**5-Acetamidopentanoic acid**

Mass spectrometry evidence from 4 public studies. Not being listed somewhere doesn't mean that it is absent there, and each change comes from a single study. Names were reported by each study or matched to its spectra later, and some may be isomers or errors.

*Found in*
  mother bulb (Corydalis yanhusuo); 1 study
  son bulb (Corydalis yanhusuo); 1 study
  fruit (Eriobotrya japonica); 1 study
  fruit (Prunus armeniaca); 1 study
  urine (Rattus norvegicus); 1 study

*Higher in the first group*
  mother bulbs of field-grown Corydalis yanhusuo; maturity period vs expansion period: 1.8-fold (n=3)